**RPL29 Large ribosomal subunit protein eL29 in Oryctolagus cuniculus**

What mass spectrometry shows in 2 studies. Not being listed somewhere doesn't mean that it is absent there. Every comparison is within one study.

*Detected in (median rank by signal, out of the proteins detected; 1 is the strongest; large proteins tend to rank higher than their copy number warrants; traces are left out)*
  liver | #140 of 1100 (1 study)
  liver (Oryctolagus cuniculus with Rabbit haemorrhagic disease virus) | #160 of 1200 (1 study)
  heart left ventricle | #1800 of 4300 (1 study)